# COPS2 – COP9 signalosome complex subunit 2, Felis catus

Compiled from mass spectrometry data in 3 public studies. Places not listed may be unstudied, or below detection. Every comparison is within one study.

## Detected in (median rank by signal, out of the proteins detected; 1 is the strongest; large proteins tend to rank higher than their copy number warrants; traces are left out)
  skeletal muscle  no. 800 of 2100 (1 study)
  renal medulla  no. 1200 of 2400 (1 study)
  oocytes  no. 1500 of 3200 (1 study)
  renal cortex  no. 1400 of 2600 (1 study)